## Diosmetin

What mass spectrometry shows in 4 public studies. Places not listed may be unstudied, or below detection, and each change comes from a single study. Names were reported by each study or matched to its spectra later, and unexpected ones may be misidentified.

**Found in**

* feces (Mus musculus) [1 study]
* stomach contents (Mus musculus) [1 study]
* proximal small intestine contents (Mus musculus) [1 study]
* distal small intestine contents (Mus musculus) [1 study]
* cecal contents (Mus musculus) [1 study]
* colon contents (Mus musculus) [1 study]
* leaf (Sisymbrium officinale) [1 study]
* feces (microbial community with Homo sapiens) [1 study]

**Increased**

* amoxicillin vs vehicle, in luminal contents of the cecum of C57BL/6 mice: 5.7× (n=6)
* amoxicillin vs vehicle, in luminal contents of the colon of C57BL/6 mice: 3.5× (n=5)

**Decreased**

* week 4 vs week 1 after diagnosis, in stool of people with primary Clostridioides difficile infection: 3.4× (n=36)